Title: Uncharacterized protein YwnG (ywnG), Bacillus subtilis

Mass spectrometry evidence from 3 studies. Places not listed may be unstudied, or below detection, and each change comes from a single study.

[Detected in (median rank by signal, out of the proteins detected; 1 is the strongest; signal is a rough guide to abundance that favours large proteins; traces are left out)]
  cultured cells | rank 1200 of 1800 (3 studies, 920 to 1300)

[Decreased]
  Bacillus subtilis PY79 wild-type cells | 3% ethanol (60 min) vs untreated | 1.8-fold (n=3)
  Bacillus subtilis PY79 cells with stop codons in rsbRA and rsbS and deletion of other stressosome components | 3% ethanol (60 min) vs untreated, in rsbRA/rsbS stop-codon strain | 1.5-fold (n=3)
  Bacillus subtilis PY79 cells with clean deletion of rsbRA-rsbS and all other stressosome components vs Bacillus subtilis PY79 wild-type cells | stressosome component deletion vs wild type, untreated | 1.6-fold (n=3)